**Prex2 – Phosphatidylinositol 3,4,5-trisphosphate-dependent Rac exchanger 2 protein in Rattus norvegicus**

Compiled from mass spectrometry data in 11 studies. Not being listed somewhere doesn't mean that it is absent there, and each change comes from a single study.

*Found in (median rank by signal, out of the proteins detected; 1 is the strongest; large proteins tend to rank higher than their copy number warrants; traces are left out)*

* frontal cortex; #1800 of 6700 (1 study)
* hippocampus; #2100 of 6800 (4 studies, 1700 to 3300)
* neurointermediate lobe of pituitary; #3000 of 7800 (1 study)
* medial amygdala; #3100 of 4500 (1 study)
* cerebellum molecular layer; #3300 of 5100 (1 study)
* heart; #4100 of 6700 (1 study)
* spinal cord; #4500 of 6700 (2 studies, 4200 to 4800)

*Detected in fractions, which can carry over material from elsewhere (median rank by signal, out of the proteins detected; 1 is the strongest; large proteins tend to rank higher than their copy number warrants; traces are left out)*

* frontal cortex, synaptosomes; #1400 of 6700 (1 study)